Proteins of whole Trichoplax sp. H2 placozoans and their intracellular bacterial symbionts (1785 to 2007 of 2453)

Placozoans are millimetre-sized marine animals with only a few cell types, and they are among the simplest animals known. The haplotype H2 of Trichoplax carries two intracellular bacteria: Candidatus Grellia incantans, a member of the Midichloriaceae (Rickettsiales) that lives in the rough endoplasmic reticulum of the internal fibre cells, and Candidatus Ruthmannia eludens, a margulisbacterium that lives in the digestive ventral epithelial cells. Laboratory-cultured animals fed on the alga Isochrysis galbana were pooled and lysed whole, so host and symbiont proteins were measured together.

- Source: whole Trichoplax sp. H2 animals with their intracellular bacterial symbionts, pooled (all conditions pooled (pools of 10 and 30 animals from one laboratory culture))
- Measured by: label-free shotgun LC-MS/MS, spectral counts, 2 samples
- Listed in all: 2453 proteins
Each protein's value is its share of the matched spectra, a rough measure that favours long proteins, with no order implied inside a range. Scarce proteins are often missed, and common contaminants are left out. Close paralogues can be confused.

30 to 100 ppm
{"gene": "TRIADDRAFT_27679", "name": "Kinesin-like protein"}
{"gene": "TRIADDRAFT_28470", "name": "EIF-4F 25 kDa subunit"}
{"gene": "TRIADDRAFT_29978", "name": "MPN domain-containing protein"}
{"gene": "TRIADDRAFT_30062", "name": "poly(A)-specific ribonuclease"}
{"gene": "TRIADDRAFT_30228", "name": "serine C-palmitoyltransferase"}
{"gene": "TRIADDRAFT_32784", "name": "Thymidylate kinase"}
{"gene": "TRIADDRAFT_37902", "name": "ER membrane protein complex subunit 1"}
{"gene": "TRIADDRAFT_54815", "name": "Cytochrome P450"}
{"gene": "TRIADDRAFT_54888", "name": "CS domain-containing protein"}
{"gene": "TRIADDRAFT_55455", "name": "Rhodanese domain-containing protein"}
{"gene": "TRIADDRAFT_55614", "name": "Nucleoporin SEH1"}
{"gene": "TRIADDRAFT_55661", "name": "Mitochondrial genome maintenance protein MGM101"}
{"gene": "TRIADDRAFT_55703", "name": "ELMO domain-containing protein"}
{"gene": "TRIADDRAFT_55944", "name": "Uncharacterized protein"}
{"gene": "TRIADDRAFT_57604", "name": "LisH domain-containing protein ARMC9"}
{"gene": "TRIADDRAFT_58573", "name": "ribose-5-phosphate isomerase"}
{"gene": "TRIADDRAFT_59822", "name": "3'(2'),5'-bisphosphate nucleotidase 1"}
{"gene": "TRIADDRAFT_61075", "name": "Uncharacterized protein"}
{"gene": "TRIADDRAFT_84", "name": "Cadherin domain-containing protein"}

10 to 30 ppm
{"gene": "A0A3S8RDA5", "description": "Guanine nucleotide-binding protein subunit gamma"}
{"gene": "perl 2", "description": "Perl 2 protein"}
{"gene": "trbcl2l3", "description": "Bcl-2-like protein 3"}
{"gene": "TRIADDRAFT_10795", "description": "Transcription elongation regulator 1"}
{"gene": "TRIADDRAFT_13672", "description": "Cytochrome P450"}
{"gene": "TRIADDRAFT_14573", "description": "Uncharacterized protein"}
{"gene": "TRIADDRAFT_18281", "description": "Eukaryotic translation initiation factor 2A"}
{"gene": "TRIADDRAFT_18708", "description": "AAA+ ATPase domain-containing protein"}
{"gene": "TRIADDRAFT_18756", "description": "Dynamin N-terminal domain-containing protein"}
{"gene": "TRIADDRAFT_18987", "description": "Acyl-coenzyme A oxidase"}
{"gene": "TRIADDRAFT_19187", "description": "E2 ubiquitin-conjugating enzyme"}
{"gene": "TRIADDRAFT_19354", "description": "ADAM10 endopeptidase"}
{"gene": "TRIADDRAFT_19476", "description": "Retinol dehydrogenase 13"}
{"gene": "TRIADDRAFT_19990", "description": "Uncharacterized protein"}
{"gene": "TRIADDRAFT_20052", "description": "RNA cytidine acetyltransferase"}
{"gene": "TRIADDRAFT_20384", "description": "Glucose-6-phosphate 1-dehydrogenase"}
{"gene": "TRIADDRAFT_20516", "description": "OBG-type G domain-containing protein"}
{"gene": "TRIADDRAFT_20566", "description": "Uncharacterized protein"}
{"gene": "TRIADDRAFT_20699", "description": "Clusterin-associated protein 1"}
{"gene": "TRIADDRAFT_20773", "description": "Hepatocyte growth factor-regulated tyrosine kinase substrate"}
{"gene": "TRIADDRAFT_20780", "description": "BOP1 N-terminal domain-containing protein"}
{"gene": "TRIADDRAFT_20897", "description": "Cation-transporting ATPase"}
{"gene": "TRIADDRAFT_21035", "description": "Oxidized purine nucleoside triphosphate hydrolase"}
{"gene": "TRIADDRAFT_21144", "description": "Mitochondrial dicarboxylate carrier"}
{"gene": "TRIADDRAFT_21266", "description": "Haloacid dehalogenase"}
{"gene": "TRIADDRAFT_22319", "description": "Phosphodiesterase"}
{"gene": "TRIADDRAFT_22433", "description": "Nuclear pore complex protein Nup205"}
{"gene": "TRIADDRAFT_22435", "description": "EF-hand domain-containing protein"}
{"gene": "TRIADDRAFT_22468", "description": "BOS complex subunit NCLN"}
{"gene": "TRIADDRAFT_22822", "description": "Glucosylceramidase"}
{"gene": "TRIADDRAFT_22918", "description": "NADH:ubiquinone oxidoreductase-like 20kDa subunit domain-containing protein"}
{"gene": "TRIADDRAFT_22925", "description": "P/Homo B domain-containing protein"}
{"gene": "TRIADDRAFT_22929", "description": "UDP-glucuronosyltransferase"}
{"gene": "TRIADDRAFT_23272", "description": "Kinesin-like protein"}
{"gene": "TRIADDRAFT_23391", "description": "Pre-mRNA-splicing factor ISY1 homolog"}
{"gene": "TRIADDRAFT_23639", "description": "Poly [ADP-ribose] polymerase"}
{"gene": "TRIADDRAFT_23843", "description": "Derlin"}
{"gene": "TRIADDRAFT_23854", "description": "Very long-chain specific acyl-CoA dehydrogenase, mitochondrial"}
{"gene": "TRIADDRAFT_23897", "description": "EXPERA domain-containing protein"}
{"gene": "TRIADDRAFT_23944", "description": "EF-hand domain-containing protein"}
{"gene": "TRIADDRAFT_24229", "description": "Phospholipid scramblase"}
{"gene": "TRIADDRAFT_24415", "description": "L-type lectin-like domain-containing protein"}
{"gene": "TRIADDRAFT_24809", "description": "Cytochrome P450"}
{"gene": "TRIADDRAFT_25159", "description": "PB1 domain-containing protein"}
{"gene": "TRIADDRAFT_25188", "description": "GST C-terminal domain-containing protein"}
{"gene": "TRIADDRAFT_25296", "description": "CAAX prenyl protease"}
{"gene": "TRIADDRAFT_25545", "description": "Cytochrome P450"}
{"gene": "TRIADDRAFT_25736", "description": "coproporphyrinogen oxidase"}
{"gene": "TRIADDRAFT_25769", "description": "Charged multivesicular body protein 1b"}
{"gene": "TRIADDRAFT_25797", "description": "E3 UFM1-protein ligase 1 homolog"}
{"gene": "TRIADDRAFT_26253", "description": "Enhancer of rudimentary homolog"}
{"gene": "TRIADDRAFT_26280", "description": "Splicing factor 3B subunit 4"}
{"gene": "TRIADDRAFT_2707", "description": "Host cell factor Kelch-repeats domain-containing protein"}
{"gene": "TRIADDRAFT_27195", "description": "Macro domain-containing protein"}
{"gene": "TRIADDRAFT_28674", "description": "Uncharacterized protein"}
{"gene": "TRIADDRAFT_29141", "description": "RRM domain-containing protein"}
{"gene": "TRIADDRAFT_29198", "description": "Nucleoporin Nup133/Nup155-like N-terminal domain-containing protein"}
{"gene": "TRIADDRAFT_29701", "description": "Cytochrome P450"}
{"gene": "TRIADDRAFT_29967", "description": "Neutral ceramidase"}
{"gene": "TRIADDRAFT_29988", "description": "C2 domain-containing protein"}
{"gene": "TRIADDRAFT_30262", "description": "Caspase family p20 domain-containing protein"}
{"gene": "TRIADDRAFT_30529", "description": "Collagen IV NC1 domain-containing protein"}
{"gene": "TRIADDRAFT_30639", "description": "mannose-6-phosphate isomerase"}
{"gene": "TRIADDRAFT_30669", "description": "glycogenin glucosyltransferase"}
{"gene": "TRIADDRAFT_31080", "description": "Uncharacterized protein"}
{"gene": "TRIADDRAFT_32073", "description": "Carboxylic ester hydrolase"}
{"gene": "TRIADDRAFT_32725", "description": "HECT-type E3 ubiquitin transferase"}
{"gene": "TRIADDRAFT_32811", "description": "E2 NEDD8-conjugating enzyme"}
{"gene": "TRIADDRAFT_32954", "description": "phenylalanine 4-monooxygenase"}
{"gene": "TRIADDRAFT_33038", "description": "AAA+ ATPase domain-containing protein"}
{"gene": "TRIADDRAFT_33061", "description": "Pyridine nucleotide-disulfide oxidoreductase domain-containing protein 2"}
{"gene": "TRIADDRAFT_33358", "description": "Fatty acid desaturase domain-containing protein"}
{"gene": "TRIADDRAFT_33482", "description": "Uncharacterized protein"}
{"gene": "TRIADDRAFT_33826", "description": "Ubiquinone biosynthesis monooxygenase COQ6, mitochondrial"}
{"gene": "TRIADDRAFT_34259", "description": "Gamma-butyrobetaine dioxygenase"}
{"gene": "TRIADDRAFT_34272", "description": "Acyl-coenzyme A oxidase"}
{"gene": "TRIADDRAFT_35366", "description": "DNA replication licensing factor MCM4"}
{"gene": "TRIADDRAFT_35852", "description": "Gamma-aminobutyric acid receptor-associated protein-like 2"}
{"gene": "TRIADDRAFT_35947", "description": "Cwf15/Cwc15 cell cycle control protein"}
{"gene": "TRIADDRAFT_37508", "description": "HECT-type E3 ubiquitin transferase"}
{"gene": "TRIADDRAFT_38221", "description": "glutathione transferase"}
{"gene": "TRIADDRAFT_38479", "description": "Rho-GAP domain-containing protein"}
{"gene": "TRIADDRAFT_3973", "description": "Large ribosomal subunit protein uL3m"}
{"gene": "TRIADDRAFT_4136", "description": "Uncharacterized protein"}
{"gene": "TRIADDRAFT_442", "description": "Aminopeptidase"}
{"gene": "TRIADDRAFT_49674", "description": "ADP-ribosylation factor 6"}
{"gene": "TRIADDRAFT_49722", "description": "non-specific serine/threonine protein kinase"}
{"gene": "TRIADDRAFT_50297", "description": "Inosine-5'-monophosphate dehydrogenase"}
{"gene": "TRIADDRAFT_50301", "description": "Mothers against decapentaplegic homolog"}
{"gene": "TRIADDRAFT_50304", "description": "Nucleoside diphosphate kinase homolog 5"}
{"gene": "TRIADDRAFT_50365", "description": "DNA replication licensing factor MCM5"}
{"gene": "TRIADDRAFT_50430", "description": "Ubiquitin carboxyl-terminal hydrolase"}
{"gene": "TRIADDRAFT_50446", "description": "peptidylprolyl isomerase"}
{"gene": "TRIADDRAFT_50469", "description": "UDP-glucose 4-epimerase"}
{"gene": "TRIADDRAFT_50776", "description": "NADP-dependent oxidoreductase domain-containing protein"}
{"gene": "TRIADDRAFT_50818", "description": "E2F/DP family winged-helix DNA-binding domain-containing protein"}
{"gene": "TRIADDRAFT_50915", "description": "CDK5 regulatory subunit-associated protein 3"}
{"gene": "TRIADDRAFT_51013", "description": "Sugar phosphate phosphatase"}
{"gene": "TRIADDRAFT_51180", "description": "Ribosome assembly factor mrt4"}
{"gene": "TRIADDRAFT_51451", "description": "Retinol dehydrogenase"}
{"gene": "TRIADDRAFT_51535", "description": "Uridine 5'-monophosphate synthase"}
{"gene": "TRIADDRAFT_51704", "description": "WW domain-containing protein"}
{"gene": "TRIADDRAFT_51891", "description": "Uncharacterized protein"}
{"gene": "TRIADDRAFT_51956", "description": "Choline kinase N-terminal domain-containing protein"}
{"gene": "TRIADDRAFT_52092", "description": "PX domain-containing protein"}
{"gene": "TRIADDRAFT_52113", "description": "SEA domain-containing protein"}
{"gene": "TRIADDRAFT_52187", "description": "EIF-4F 25 kDa subunit"}
{"gene": "TRIADDRAFT_52201", "description": "PH domain-containing protein"}
{"gene": "TRIADDRAFT_52393", "description": "NADH dehydrogenase [ubiquinone] 1 alpha subcomplex assembly factor 3"}
{"gene": "TRIADDRAFT_52504", "description": "t-SNARE coiled-coil homology domain-containing protein"}
{"gene": "TRIADDRAFT_52868", "description": "DUF2278 family protein"}
{"gene": "TRIADDRAFT_52927", "description": "Poly(A)-specific ribonuclease RNA-binding domain-containing protein"}
{"gene": "TRIADDRAFT_53196", "description": "Cytochrome P450"}
{"gene": "TRIADDRAFT_53252", "description": "Small ribosomal subunit protein mS31"}
{"gene": "TRIADDRAFT_53341", "description": "dolichyl-phosphate-mannose--protein mannosyltransferase"}
{"gene": "TRIADDRAFT_53450", "description": "Protein transport protein sec16"}
{"gene": "TRIADDRAFT_53453", "description": "Tryptophan synthase beta chain-like PALP domain-containing protein"}
{"gene": "TRIADDRAFT_53571", "description": "Small monomeric GTPase"}
{"gene": "TRIADDRAFT_53605", "description": "Tetratricopeptide repeat protein 21B"}
{"gene": "TRIADDRAFT_53676", "description": "Uncharacterized protein"}
{"gene": "TRIADDRAFT_53697", "description": "Cytosolic Fe-S cluster assembly factor NUBP2 homolog"}
{"gene": "TRIADDRAFT_53787", "description": "Bromodomain adjacent to zinc finger domain protein 2B"}
{"gene": "TRIADDRAFT_53967", "description": "FHA domain-containing protein"}
{"gene": "TRIADDRAFT_54554", "description": "LysM domain-containing protein"}
{"gene": "TRIADDRAFT_54565", "description": "Ribosomal protein S11"}
{"gene": "TRIADDRAFT_54659", "description": "DNA polymerase V"}
{"gene": "TRIADDRAFT_54668", "description": "Protein phosphatase"}
{"gene": "TRIADDRAFT_54786", "description": "Mitochondrial carrier homolog 2"}
{"gene": "TRIADDRAFT_54884", "description": "Uncharacterized protein"}
{"gene": "TRIADDRAFT_54978", "description": "Mediator of RNA polymerase II transcription subunit 1"}
{"gene": "TRIADDRAFT_55061", "description": "Death domain-containing protein"}
{"gene": "TRIADDRAFT_55130", "description": "Protein kinase domain-containing protein"}
{"gene": "TRIADDRAFT_55216", "description": "Cohesin subunit SA-3"}
{"gene": "TRIADDRAFT_55383", "description": "Fibronectin type-III domain-containing protein"}
{"gene": "TRIADDRAFT_55496", "description": "MRH domain-containing protein"}
{"gene": "TRIADDRAFT_55734", "description": "NFU1 iron-sulfur cluster scaffold homolog, mitochondrial"}
{"gene": "TRIADDRAFT_55901", "description": "Methionine aminopeptidase"}
{"gene": "TRIADDRAFT_56007", "description": "DNA-directed RNA polymerases I, II, and III subunit RPABC3"}
{"gene": "TRIADDRAFT_56581", "description": "J domain-containing protein"}
{"gene": "TRIADDRAFT_56939", "description": "NADH dehydrogenase [ubiquinone] 1 alpha subcomplex subunit 5"}
{"gene": "TRIADDRAFT_56943", "description": "Sema domain-containing protein"}
{"gene": "TRIADDRAFT_56993", "description": "MAP7 domain-containing protein"}
{"gene": "TRIADDRAFT_57018", "description": "5'-nucleotidase"}
{"gene": "TRIADDRAFT_57060", "description": "polyribonucleotide nucleotidyltransferase"}
{"gene": "TRIADDRAFT_57098", "description": "Cilia- and flagella-associated protein 36"}
{"gene": "TRIADDRAFT_57103", "description": "Protein dpy-30 homolog"}
{"gene": "TRIADDRAFT_57305", "description": "EGF-like domain-containing protein"}
{"gene": "TRIADDRAFT_57319", "description": "Tetraspanin"}
{"gene": "TRIADDRAFT_57380", "description": "NECAP PHear domain-containing protein"}
{"gene": "TRIADDRAFT_57489", "description": "Prolyl 4-hydroxylase alpha subunit Fe(2+) 2OG dioxygenase domain-containing protein"}
{"gene": "TRIADDRAFT_57516", "description": "G-protein coupled receptors family 2 profile 2 domain-containing protein"}
{"gene": "TRIADDRAFT_57645", "description": "WD repeat-containing protein 70"}
{"gene": "TRIADDRAFT_57670", "description": "G-protein coupled receptors family 2 profile 2 domain-containing protein"}
{"gene": "TRIADDRAFT_57715", "description": "Actin-interacting protein 1"}
{"gene": "TRIADDRAFT_57823", "description": "protein-tyrosine-phosphatase"}
{"gene": "TRIADDRAFT_57901", "description": "PID domain-containing protein"}
{"gene": "TRIADDRAFT_57985", "description": "C2 domain-containing protein"}
{"gene": "TRIADDRAFT_58011", "description": "Translation initiation factor eIF2B subunit gamma"}
{"gene": "TRIADDRAFT_58047", "description": "Uncharacterized protein"}
{"gene": "TRIADDRAFT_58066", "description": "Arf-GAP domain-containing protein"}
{"gene": "TRIADDRAFT_58083", "description": "Transcription elongation factor"}
{"gene": "TRIADDRAFT_58129", "description": "Intraflagellar transport protein 25 homolog"}
{"gene": "TRIADDRAFT_58260", "description": "DEP domain-containing mTOR-interacting protein"}
{"gene": "TRIADDRAFT_58361", "description": "Uncharacterized protein"}
{"gene": "TRIADDRAFT_58365", "description": "FZ domain-containing protein"}
{"gene": "TRIADDRAFT_58401", "description": "Proteasome inhibitor PI31 subunit"}
{"gene": "TRIADDRAFT_58909", "description": "Uncharacterized protein"}
{"gene": "TRIADDRAFT_58983", "description": "Uncharacterized protein"}
{"gene": "TRIADDRAFT_59011", "description": "Peroxisomal membrane protein 2"}
{"gene": "TRIADDRAFT_59290", "description": "MOB kinase activator 1A"}
{"gene": "TRIADDRAFT_59313", "description": "Srp40 C-terminal domain-containing protein"}
{"gene": "TRIADDRAFT_59579", "description": "Death domain-containing protein"}
{"gene": "TRIADDRAFT_59691", "description": "Uncharacterized protein"}
{"gene": "TRIADDRAFT_59823", "description": "Rho-GAP domain-containing protein"}
{"gene": "TRIADDRAFT_60315", "description": "Uncharacterized protein"}
{"gene": "TRIADDRAFT_60436", "description": "Small integral membrane protein 15"}
{"gene": "TRIADDRAFT_60452", "description": "Uncharacterized protein"}
{"gene": "TRIADDRAFT_60456", "description": "Enoyl reductase (ER) domain-containing protein"}
{"gene": "TRIADDRAFT_60782", "description": "Beta-hexosaminidase"}
{"gene": "TRIADDRAFT_60944", "description": "SASH1/NUB1 homeodomain-like domain-containing protein"}
{"gene": "TRIADDRAFT_60987", "description": "Ribosomal protein S6 kinase"}
{"gene": "TRIADDRAFT_61079", "description": "adenosine deaminase"}
{"gene": "TRIADDRAFT_61317", "description": "Uncharacterized protein"}
{"gene": "TRIADDRAFT_61331", "description": "Methyltransferase domain-containing protein"}
{"gene": "TRIADDRAFT_61347", "description": "Peripheral subunit-binding (PSBD) domain-containing protein"}
{"gene": "TRIADDRAFT_61434", "description": "EGF-like domain-containing protein"}
{"gene": "TRIADDRAFT_61808", "description": "Toll-interacting protein"}
{"gene": "TRIADDRAFT_61818", "description": "Ras-related protein Rab-21"}
{"gene": "TRIADDRAFT_61881", "description": "Uncharacterized protein"}
{"gene": "TRIADDRAFT_61956", "description": "DUF3456 domain-containing protein"}
{"gene": "TRIADDRAFT_62099", "description": "BHLH domain-containing protein"}
{"gene": "TRIADDRAFT_62105", "description": "VPS10 domain-containing protein"}
{"gene": "TRIADDRAFT_62266", "description": "Protocadherin-like wing polarity protein stan"}
{"gene": "TRIADDRAFT_62451", "description": "NB-ARC domain-containing protein"}
{"gene": "TRIADDRAFT_62502", "description": "t-SNARE coiled-coil homology domain-containing protein"}
{"gene": "TRIADDRAFT_62583", "description": "Uncharacterized protein"}
{"gene": "TRIADDRAFT_63519", "description": "Tetraspanin"}
{"gene": "TRIADDRAFT_63641", "description": "C2 NT-type domain-containing protein"}
{"gene": "TRIADDRAFT_64037", "description": "Prokineticin domain-containing protein"}
{"gene": "TRIADDRAFT_64040", "description": "Solute carrier family 23 member 2"}
{"gene": "TRIADDRAFT_64225", "description": "Cleavage and polyadenylation specificity factor subunit 5"}
{"gene": "TRIADDRAFT_64322", "description": "Expressed protein"}
{"gene": "TRIADDRAFT_64370", "description": "Expressed protein"}
{"gene": "TRIADDRAFT_9528", "description": "Uncharacterized protein"}